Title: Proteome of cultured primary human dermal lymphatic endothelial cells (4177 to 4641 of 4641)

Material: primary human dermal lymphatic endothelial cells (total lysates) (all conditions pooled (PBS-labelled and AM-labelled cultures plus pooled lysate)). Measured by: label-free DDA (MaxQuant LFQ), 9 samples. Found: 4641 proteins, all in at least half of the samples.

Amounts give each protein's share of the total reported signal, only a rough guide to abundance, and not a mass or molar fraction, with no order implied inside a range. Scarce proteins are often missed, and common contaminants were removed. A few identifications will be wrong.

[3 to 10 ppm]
- AHCTF1, Protein ELYS
- CHCHD2/CHCHD2P9, Coiled-coil-helix-coiled-coil-helix domain-containing protein 2
- CHCHD4, Mitochondrial intermembrane space import and assembly protein 40
- COG8, Conserved oligomeric Golgi complex subunit 8
- CSNK1G2/CSNK1G3, Casein kinase I isoform gamma-2
- ERCC3, General transcription and DNA repair factor IIH helicase/translocase subunit XPB
- GLT8D1, Glycosyltransferase 8 domain-containing protein 1
- GPD1L, Glycerol-3-phosphate dehydrogenase 1-like protein
- GTF2H1, General transcription factor IIH subunit 1
- GXYLT1, Glucoside xylosyltransferase 1
- HECW2, E3 ubiquitin-protein ligase HECW2
- HIKESHI, Protein Hikeshi
- IFIT5, Interferon-induced protein with tetratricopeptide repeats 5
- INTS2, Integrator complex subunit 2
- KNTC1, Kinetochore-associated protein 1
- LRCH4, Leucine-rich repeat and calponin homology domain-containing protein 4
- LYSMD2, LysM and putative peptidoglycan-binding domain-containing protein 2
- MEPCE, 7SK snRNA methylphosphate capping enzyme
- MIER1, Mesoderm induction early response protein 1
- MORC3, MORC family CW-type zinc finger protein 3
- MRPL50, Large ribosomal subunit protein mL50
- MTMR9, Myotubularin-related protein 9
- NAA35, N-alpha-acetyltransferase 35, NatC auxiliary subunit
- NCK2, Cytoplasmic protein NCK2
- NDUFAF7, Protein arginine methyltransferase NDUFAF7, mitochondrial
- NUDT16, U8 snoRNA-decapping enzyme
- PARD3, Partitioning defective 3 homolog
- PGGT1B, Geranylgeranyl transferase type-1 subunit beta
- PHC2, Polyhomeotic-like protein 2
- POLR1G, DNA-directed RNA polymerase I subunit RPA34
- PRKCI, Protein kinase C iota type
- PRRC2B, Protein PRRC2B
- RB1, Retinoblastoma-associated protein
- RBBP5, Retinoblastoma-binding protein 5
- RPS6KB1, Ribosomal protein S6 kinase beta-1
- S1PR1, Sphingosine 1-phosphate receptor 1
- SETD1A, Histone-lysine N-methyltransferase SETD1A
- WDR5, WD repeat-containing protein 5
- YPEL5, Protein yippee-like 5

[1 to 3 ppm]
- ABCB7, Iron-sulfur clusters transporter ABCB7, mitochondrial
- ABCC4, ATP-binding cassette sub-family C member 4
- ACSS1, Acetyl-coenzyme A synthetase 2-like, mitochondrial
- ADGRE5, Adhesion G protein-coupled receptor E5
- AFG2B, ATPase family gene 2 protein homolog B
- AGAP3, Arf-GAP with GTPase, ANK repeat and PH domain-containing protein 3
- AKAP17A, A-kinase anchor protein 17A
- ALG9, Alpha-1,2-mannosyltransferase ALG9
- ANAPC4, Anaphase-promoting complex subunit 4
- ANAPC5, Anaphase-promoting complex subunit 5
- ANKMY2, Ankyrin repeat and MYND domain-containing protein 2
- ANKRD13A, Ankyrin repeat domain-containing protein 13A
- ARG2, Arginase-2, mitochondrial
- ARHGAP10, Rho GTPase-activating protein 10
- ARHGAP21, Rho GTPase-activating protein 21
- ARHGAP25, Rho GTPase-activating protein 25
- ARHGAP27, Rho GTPase-activating protein 27
- ARHGEF11, Rho guanine nucleotide exchange factor 11
- ARHGEF17, Rho guanine nucleotide exchange factor 17
- ARID1B, AT-rich interactive domain-containing protein 1B
- ARIH2, E3 ubiquitin-protein ligase ARIH2
- ARL15, ADP-ribosylation factor-like protein 15
- ARMH3, Armadillo-like helical domain-containing protein 3
- ASDURF, ASNSD1 upstream open reading frame protein
- ASPSCR1, Tether containing UBX domain for GLUT4
- ATF6, Cyclic AMP-dependent transcription factor ATF-6 alpha
- ATP9A, Probable phospholipid-transporting ATPase IIA
- B3GAT3, Galactosylgalactosylxylosylprotein 3-beta-glucuronosyltransferase 3
- BACE2, Beta-secretase 2
- BAZ1A, Bromodomain adjacent to zinc finger domain protein 1A
- BAZ2A, Bromodomain adjacent to zinc finger domain protein 2A
- BCAM, Basal cell adhesion molecule
- BCL2L1, Bcl-2-like protein 1
- BET1L, BET1-like protein
- BICD1, Protein bicaudal D homolog 1
- BMP6, Bone morphogenetic protein 6
- BNIP2/ATCAY, BCL2/adenovirus E1B 19 kDa protein-interacting protein 2
- BORCS6, BLOC-1-related complex subunit 6
- BRD2, Bromodomain-containing protein 2
- BSDC1, BSD domain-containing protein 1
- C17orf75, Protein Njmu-R1
- C5orf22, UPF0489 protein C5orf22
- C8orf82, UPF0598 protein C8orf82
- C9orf78, Splicing factor C9orf78
- CANT1, Soluble calcium-activated nucleotidase 1
- CCDC12, Coiled-coil domain-containing protein 12
- CCDC86, Coiled-coil domain-containing protein 86
- CCNT1, Cyclin-T1
- CCPG1, Cell cycle progression protein 1
- CCZ1B/CCZ1, Vacuolar fusion protein CCZ1 homolog B
- CD274, Programmed cell death 1 ligand 1
- CDK6, Cyclin-dependent kinase 6
- CDYL, Chromodomain Y-like protein
- CENPB, Major centromere autoantigen B
- CERCAM, Inactive glycosyltransferase 25 family member 3
- CFAP298, Cilia- and flagella-associated protein 298
- CHKB, Choline/ethanolamine kinase
- CHPF2, Chondroitin sulfate glucuronyltransferase
- CHST12, Carbohydrate sulfotransferase 12
- CIAO2A, Cytosolic iron-sulfur assembly component 2A
- CLEC14A, C-type lectin domain family 14 member A
- CMTM6, CKLF-like MARVEL transmembrane domain-containing protein 6
- CNOT10, CCR4-NOT transcription complex subunit 10
- COBLL1, Cordon-bleu protein-like 1
- COG6, Conserved oligomeric Golgi complex subunit 6
- COIL, Coilin
- COMMD3, COMM domain-containing protein 3
- COMMD6, COMM domain-containing protein 6
- COPZ2, Coatomer subunit zeta-2
- CPTP, Ceramide-1-phosphate transfer protein
- CTCF, Transcriptional repressor CTCF
- CTNNAL1, Alpha-catulin
- CUEDC2, CUE domain-containing protein 2
- CYTH2/CYTH3, Cytohesin-2
- DAAM1, Disheveled-associated activator of morphogenesis 1
- DBR1, Lariat debranching enzyme
- DDX41, Probable ATP-dependent RNA helicase DDX41
- DDX50, ATP-dependent RNA helicase DDX50
- DGAT1, Diacylglycerol O-acyltransferase 1
- DHX32, Putative pre-mRNA-splicing factor ATP-dependent RNA helicase DHX32
- DIAPH3, Protein diaphanous homolog 3
- DIP2A, Disco-interacting protein 2 homolog A
- DMAP1, DNA methyltransferase 1-associated protein 1
- DNAAF10, Dynein axonemal assembly factor 10
- DNAJB14, DnaJ homolog subfamily B member 14
- DNAJB2, DnaJ homolog subfamily B member 2
- DOCK10, Dedicator of cytokinesis protein 10
- DOCK5, Dedicator of cytokinesis protein 5
- DOCK7, Dedicator of cytokinesis protein 7
- DTNBP1, Dysbindin
- DUS3L, tRNA-dihydrouridine(47) synthase [NAD(P)(+)]-like
- DUSP23, Dual specificity protein phosphatase 23
- DYM, Dymeclin
- EDEM3, ER degradation-enhancing alpha-mannosidase-like protein 3
- EIF1B, Eukaryotic translation initiation factor 1b
- EIPR1, EARP and GARP complex-interacting protein 1
- ELP2, Elongator complex protein 2
- ETV6, Transcription factor ETV6
- EXOSC5, Exosome complex component RRP46
- FADS3, Fatty acid desaturase 3
- FAM210B, Protein FAM210B, mitochondrial
- FAR1, Fatty acyl-CoA reductase 1
- FARP1, FERM, ARHGEF and pleckstrin domain-containing protein 1
- FARS2, Phenylalanine--tRNA ligase, mitochondrial
- FASTKD2, FAST kinase domain-containing protein 2, mitochondrial
- FAT4, Protocadherin Fat 4
- FBXL18, F-box/LRR-repeat protein 18
- FBXO22, F-box only protein 22
- FBXO30, F-box only protein 30
- FBXO4, F-box only protein 4
- FUCA2, Plasma alpha-L-fucosidase
- FUNDC2, FUN14 domain-containing protein 2
- FUT11, GDP-fucose protein O-fucosyltransferase 4
- FYTTD1, UAP56-interacting factor
- GAB2, GRB2-associated-binding protein 2
- GALM, Galactose mutarotase
- GALNT6, Polypeptide N-acetylgalactosaminyltransferase 6
- GCC1, GRIP and coiled-coil domain-containing protein 1
- GEMIN4, Gem-associated protein 4
- GGA3, ADP-ribosylation factor-binding protein GGA3
- GHDC, GH3 domain-containing protein
- GIMAP2, GTPase IMAP family member 2
- GIMAP6, GTPase IMAP family member 6
- GMIP, GEM-interacting protein
- GNAI1, Guanine nucleotide-binding protein G(i) subunit alpha-1
- GOLGA1, Golgin subfamily A member 1
- GOLM2, Protein GOLM2
- GORASP1, Golgi reassembly-stacking protein 1
- GPALPP1, GPALPP motifs-containing protein 1
- GPN3, GPN-loop GTPase 3
- GPR180, Integral membrane protein GPR180
- GPRC5B, G-protein coupled receptor family C group 5 member B
- GTF2B, Transcription initiation factor IIB
- GTF2H4, General transcription factor IIH subunit 4
- GTF3C4, General transcription factor 3C polypeptide 4
- GTPBP10, GTP-binding protein 10
- HABP4, Intracellular hyaluronan-binding protein 4
- HAL, Histidine ammonia-lyase
- HAUS6, HAUS augmin-like complex subunit 6
- HERC2, E3 ubiquitin-protein ligase HERC2
- HPS6, BLOC-2 complex member HPS6
- HSD17B7, 3-keto-steroid reductase/17-beta-hydroxysteroid dehydrogenase 7
- HSF1/HSF2, Heat shock factor protein 1
- HTT, Huntingtin
- HYCC1, Hyccin PI4KA lipid kinase complex subunit 1
- ICOSLG, ICOS ligand
- INPP5A, Inositol polyphosphate-5-phosphatase A
- INTS10, Integrator complex subunit 10
- INTS12, Integrator complex subunit 12
- INTS9, Integrator complex subunit 9
- IQSEC1, IQ motif and SEC7 domain-containing protein 1
- ITFG1, T-cell immunomodulatory protein
- ITGA11, Integrin alpha-11
- IVNS1ABP, Influenza virus NS1A-binding protein
- JUN, Transcription factor Jun
- KCTD21/KCTD1, BTB/POZ domain-containing protein KCTD21
- KDM2A, Lysine-specific demethylase 2A
- KIAA0930, KIAA0930
- KIF13A, Kinesin-like protein KIF13A
- KIN, DNA/RNA-binding protein KIN17
- KIRREL1, Kin of IRRE-like protein 1
- KLC4, Kinesin light chain 4
- KRR1, KRR1 small subunit processome component homolog
- KTI12, Protein KTI12 homolog
- LGALS8, Galectin-8
- LPIN1, Phosphatidate phosphatase LPIN1
- LRRC42, Leucine-rich repeat-containing protein 42
- LYRM4, LYR motif-containing protein 4
- MACO1, Macoilin
- MADD, MAP kinase-activating death domain protein
- MAEA, E3 ubiquitin-protein transferase MAEA
- MAN2C1, Alpha-mannosidase 2C1
- MANSC1, MANSC domain-containing protein 1
- MAP3K3, Mitogen-activated protein kinase kinase kinase 3
- MAPK12, Mitogen-activated protein kinase 12
- MAPK9, Mitogen-activated protein kinase 9
- MARK3, MAP/microtubule affinity-regulating kinase 3
- MCM3AP, Germinal-center associated nuclear protein
- MDN1, Midasin
- MECP2, Methyl-CpG-binding protein 2
- MED1, Mediator of RNA polymerase II transcription subunit 1
- MED20, Mediator of RNA polymerase II transcription subunit 20
- METTL15, 12S rRNA N(4)-cytidine methyltransferase METTL15
- METTL21A, Protein N-lysine methyltransferase METTL21A
- MFSD1, Lysosomal dipeptide transporter MFSD1
- MICAL3, [F-actin]-monooxygenase MICAL3
- MICALL2, MICAL-like protein 2
- MIF4GD, MIF4G domain-containing protein
- MLH1, DNA mismatch repair protein Mlh1
- MLLT1, Protein ENL
- MMAA, Methylmalonic aciduria type A protein, mitochondrial
- MMTAG2, Multiple myeloma tumor-associated protein 2
- MOCS3, Adenylyltransferase and sulfurtransferase MOCS3
- MORF4L2, Mortality factor 4-like protein 2
- MRPS18A, Large ribosomal subunit protein mL66
- MTA3, Metastasis-associated protein MTA3
- MTCL2, Microtubule cross-linking factor 2
- MTFR1L, Mitochondrial fission regulator 1-like
- MTIF2, Translation initiation factor IF-2, mitochondrial
- MTM1, Myotubularin
- MTMR14, Phosphatidylinositol-3,5-bisphosphate 3-phosphatase MTMR14
- MYZAP, Myocardial zonula adherens protein
- NAA40, N-alpha-acetyltransferase 40
- NDC1, Nucleoporin NDC1
- NDC80, Kinetochore protein NDC80 homolog
- NFATC2IP, NFATC2-interacting protein
- NFKBIB, NF-kappa-B inhibitor beta
- NFYC, Nuclear transcription factor Y subunit gamma
- NIPBL, Nipped-B-like protein
- NISCH, Nischarin
- NKAP/NKAPL, NF-kappa-B-activating protein
- NME6, Nucleoside diphosphate kinase 6
- NR2F2/NR2F1, COUP transcription factor 2
- NRGN, Neurogranin
- NUDT1, Oxidized purine nucleoside triphosphate hydrolase
- ODAD4, Outer dynein arm-docking complex subunit 4
- ODR4, Protein odr-4 homolog
- OPA3, Optic atrophy 3 protein
- ORC2, Origin recognition complex subunit 2
- ORC3, Origin recognition complex subunit 3
- OSBPL5, Oxysterol-binding protein-related protein 5
- OTUD4, OTU domain-containing protein 4
- P2RX4, P2X purinoceptor 4
- P3H2, Prolyl 3-hydroxylase 2
- PAK1IP1, p21-activated protein kinase-interacting protein 1
- PARP12, Protein mono-ADP-ribosyltransferase PARP12
- PARP9, Protein mono-ADP-ribosyltransferase PARP9
- PAXBP1, PAX3- and PAX7-binding protein 1
- PBLD, Phenazine biosynthesis-like domain-containing protein
- PDE4DIP, Myomegalin
- PDXP, Chronophin
- PEX13, Peroxisomal membrane protein PEX13
- PFKFB3, 6-phosphofructo-2-kinase/fructose-2,6-bisphosphatase 3
- PHACTR2, Phosphatase and actin regulator 2
- PHKB, Phosphorylase b kinase regulatory subunit beta
- PHLDA3, Pleckstrin homology-like domain family A member 3
- PIGG, GPI ethanolamine phosphate transferase 2, catalytic subunit
- PIP4P1, Type 1 phosphatidylinositol 4,5-bisphosphate 4-phosphatase
- PJA2, E3 ubiquitin-protein ligase Praja-2
- PKD2, Polycystin-2
- PKP1, Plakophilin-1
- PLCB1, 1-phosphatidylinositol 4,5-bisphosphate phosphodiesterase beta-1
- PLEKHA1, Pleckstrin homology domain-containing family A member 1
- PLPP1, Phospholipid phosphatase 1
- PLPP6, Polyisoprenoid diphosphate/phosphate phosphohydrolase PLPP6
- POF1B, Protein POF1B
- POLA2, DNA polymerase alpha subunit B
- POLB, DNA polymerase beta
- POLD1, DNA polymerase delta catalytic subunit
- POLD2, DNA polymerase delta subunit 2
- POLR1E, DNA-directed RNA polymerase I subunit RPA49
- POSTN, Periostin
- PPAN, Suppressor of SWI4 1 homolog
- PPAT, Amidophosphoribosyltransferase
- PPIG, Peptidyl-prolyl cis-trans isomerase G
- PPP1R13B, Apoptosis-stimulating of p53 protein 1
- PPP1R16B, Protein phosphatase 1 regulatory inhibitor subunit 16B
- PPP2R5B, Serine/threonine-protein phosphatase 2A 56 kDa regulatory subunit beta isoform
- PPT2, Lysosomal thioesterase PPT2
- PRIM2, DNA primase large subunit
- PRKAG2, 5'-AMP-activated protein kinase subunit gamma-2
- PTPN9, Tyrosine-protein phosphatase non-receptor type 9
- QPCTL, Glutaminyl-peptide cyclotransferase-like protein
- RABEPK, Rab9 effector protein with kelch motifs
- RABGAP1L, Rab GTPase-activating protein 1-like
- RALGAPA2, Ral GTPase-activating protein subunit alpha-2
- RALGAPB, Ral GTPase-activating protein subunit beta
- RANBP10, Ran-binding protein 10
- RAP2A, Ras-related protein Rap-2a
- RBM19, Probable RNA-binding protein 19
- RBM33, RNA-binding protein 33
- RBM34, RNA-binding protein 34
- RBM45, RNA-binding protein 45
- RBM6, RNA-binding protein 6
- RBM7, RNA-binding protein 7
- REL, Proto-oncogene c-Rel
- RELB, Transcription factor RelB
- RFTN2, Raftlin-2
- RGS10, Regulator of G-protein signaling 10
- RIOK3, Serine/threonine-protein kinase RIO3
- RIOX1, Ribosomal oxygenase 1
- RIOX2, Ribosomal oxygenase 2
- RMND1, Required for meiotic nuclear division protein 1 homolog
- RMND5A, E3 ubiquitin-protein transferase RMND5A
- RNASEH2A, Ribonuclease H2 subunit A
- RNF181, E3 ubiquitin-protein ligase RNF181
- RPAP1, RNA polymerase II-associated protein 1
- RPP30, Ribonuclease P protein subunit p30
- RPP40, Ribonuclease P protein subunit p40
- RPS6KA1, Ribosomal protein S6 kinase alpha-1
- RPTOR, Regulatory-associated protein of mTOR
- RSF1, Remodeling and spacing factor 1
- RSRC2, Arginine/serine-rich coiled-coil protein 2
- RTN2, Reticulon-2
- RUFY3, Protein RUFY3
- RUSF1, RUS family member 1
- SAMD4B, Protein Smaug homolog 2
- SAMD9, Sterile alpha motif domain-containing protein 9
- SBNO1, Protein strawberry notch homolog 1
- SCRN3, Secernin-3
- SEC22A, Vesicle-trafficking protein SEC22a
- SELENOI, Ethanolaminephosphotransferase 1
- SEPTIN5, Septin-5
- SERINC1, Serine incorporator 1
- SERPINA10, Protein Z-dependent protease inhibitor
- SFXN2, Sideroflexin-2
- SHKBP1, SH3KBP1-binding protein 1
- SIRT3, NAD-dependent protein deacetylase sirtuin-3, mitochondrial
- SLC25A20, Mitochondrial carnitine/acylcarnitine carrier protein
- SLC27A1, Long-chain fatty acid transport protein 1
- SLC35F2, Solute carrier family 35 member F2
- SLC4A7, Sodium bicarbonate cotransporter 3
- SLC9A6, Sodium/hydrogen exchanger 6
- SLX9, Ribosome biogenesis protein SLX9 homolog
- SMAD4, Mothers against decapentaplegic homolog 4
- SMAP2, Stromal membrane-associated protein 2
- SMARCA1, SWI/SNF-related matrix-associated actin-dependent regulator of chromatin subfamily A member 1
- SMARCAD1, SWI/SNF-related matrix-associated actin-dependent regulator of chromatin subfamily A containing DEAD/H box 1
- SMARCD1, SWI/SNF-related matrix-associated actin-dependent regulator of chromatin subfamily D member 1
- SMG9, Nonsense-mediated mRNA decay factor SMG9
- SMURF2, E3 ubiquitin-protein ligase SMURF2
- SMYD3, Histone-lysine N-methyltransferase SMYD3
- SNX24, Sorting nexin-24
- SPG7, Mitochondrial inner membrane m-AAA protease component paraplegin
- SPHK1, Sphingosine kinase 1
- SPTB, Spectrin beta chain, erythrocytic
- SRBD1, S1 RNA-binding domain-containing protein 1
- SRR, Serine racemase
- STEAP1, STEAP1 protein
- STK39, STE20/SPS1-related proline-alanine-rich protein kinase
- STK4, Serine/threonine-protein kinase 4
- STX2, Syntaxin-2
- TAB2, TGF-beta-activated kinase 1 and MAP3K7-binding protein 2
- TANK, TRAF family member-associated NF-kappa-B activator
- TBC1D10A, TBC1 domain family member 10A
- TBC1D8, TBC1 domain family member 8
- TCP11L1, T-complex protein 11-like protein 1
- TERF2IP, Telomeric repeat-binding factor 2-interacting protein 1
- TFB2M, Dimethyladenosine transferase 2, mitochondrial
- TGFBRAP1, Transforming growth factor-beta receptor-associated protein 1
- TJAP1, Tight junction-associated protein 1
- TM6SF1, Transmembrane 6 superfamily member 1
- TMCC3, Transmembrane and coiled-coil domain protein 3
- TMEM132E, Transmembrane protein 132E
- TMEM41A, Transmembrane protein 41A
- TNIK, TRAF2 and NCK-interacting protein kinase
- TNRC6B, Trinucleotide repeat-containing gene 6B protein
- TNS1, Tensin-1
- TOE1, Target of EGR1 protein 1
- TOP2A, DNA topoisomerase 2-alpha
- TP53BP2, Apoptosis-stimulating of p53 protein 2
- TRABD, TraB domain-containing protein
- TRAF7, E3 ubiquitin-protein ligase TRAF7
- TRAPPC1, Trafficking protein particle complex subunit 1
- TRAPPC4, Trafficking protein particle complex subunit 4
- TRIM33, E3 ubiquitin-protein ligase TRIM33
- TRIM38, E3 ubiquitin-protein ligase TRIM38
- TRMT2A, tRNA (uracil-5-)-methyltransferase homolog A
- TSC2, Tuberin
- TTC19, Tetratricopeptide repeat protein 19, mitochondrial
- TTC28, Tetratricopeptide repeat protein 28
- TTC5, Tetratricopeptide repeat protein 5
- TTI1, TELO2-interacting protein 1 homolog
- TUBGCP4, Gamma-tubulin complex component 4
- TUSC2, Tumor suppressor candidate 2
- TUT7, Terminal uridylyltransferase 7
- UBAC1, Ubiquitin-associated domain-containing protein 1
- UHRF1, E3 ubiquitin-protein ligase UHRF1
- UIMC1, BRCA1-A complex subunit RAP80
- UQCC1, Ubiquinol-cytochrome c reductase complex assembly factor 1
- USP11, Ubiquitin carboxyl-terminal hydrolase 11
- USP16, Ubiquitin carboxyl-terminal hydrolase 16
- UTP25, U3 small nucleolar RNA-associated protein 25 homolog
- UTP3, Something about silencing protein 10
- VAV3, Guanine nucleotide exchange factor VAV3
- VPS41, Vacuolar protein sorting-associated protein 41 homolog
- VWA8, von Willebrand factor A domain-containing protein 8
- WAC, WW domain-containing adapter protein with coiled-coil
- WASF1, Actin-binding protein WASF1
- WDHD1, WD repeat and HMG-box DNA-binding protein 1
- WNK4, Serine/threonine-protein kinase WNK4
- XIAP, E3 ubiquitin-protein ligase XIAP
- XPO6, Exportin-6
- YJU2, Splicing factor YJU2
- YRDC, Threonylcarbamoyl-AMP synthase
- YTHDC1, YTH domain-containing protein 1
- ZBTB8OS, Protein archease
- ZC3H13, Zinc finger CCCH domain-containing protein 13
- ZDHHC20, Palmitoyltransferase ZDHHC20
- ZFYVE1, Zinc finger FYVE domain-containing protein 1
- ZFYVE16, Zinc finger FYVE domain-containing protein 16
- ZMIZ1, Zinc finger MIZ domain-containing protein 1
- ZMYM4, Zinc finger MYM-type protein 4
- ZNF330, Zinc finger protein 330
- ZNG1F/ZNG1C/ZNG1E/…, Zinc-regulated GTPase metalloprotein activator 1F
- ZWILCH, Protein zwilch homolog

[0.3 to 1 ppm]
- ANXA6, Annexin A6
- CALCOCO2, Calcium-binding and coiled-coil domain-containing protein 2
- CEP43, Centrosomal protein 43
- CMSS1, Protein CMSS1
- COQ6, Ubiquinone biosynthesis monooxygenase COQ6, mitochondrial
- CYP2S1, Cytochrome P450 2S1
- DNAH1, Dynein axonemal heavy chain 1
- EFR3A, Protein EFR3 homolog A
- ELOVL1, Very long chain fatty acid elongase 1
- ELP5, Elongator complex protein 5
- ERCC2, General transcription and DNA repair factor IIH helicase subunit XPD
- IL4I1, L-amino-acid oxidase
- KANK1, KN motif and ankyrin repeat domain-containing protein 1
- KAT7, Histone acetyltransferase KAT7
- LZTR1, Leucine-zipper-like transcriptional regulator 1
- PGS1, CDP-diacylglycerol--glycerol-3-phosphate 3-phosphatidyltransferase, mitochondrial
- PIPSL, Putative PIP5K1A and PSMD4-like protein
- POLR3A, DNA-directed RNA polymerase III subunit RPC1
- POU2F3, POU domain, class 2, transcription factor 3
- RIN1, Ras and Rab interactor 1
- RIT1, GTP-binding protein Rit1
- RPGR, X-linked retinitis pigmentosa GTPase regulator
- SEMG1, Semenogelin-1
- SH3BP5, SH3 domain-binding protein 5
- SMARCAL1, SWI/SNF-related matrix-associated actin-dependent regulator of chromatin subfamily A-like protein 1
- SPIRE1, Protein spire homolog 1
- SUZ12, Polycomb protein SUZ12
- TRRAP, Transformation/transcription domain-associated protein
- USP19, Ubiquitin carboxyl-terminal hydrolase 19
- WWC3, Protein WWC3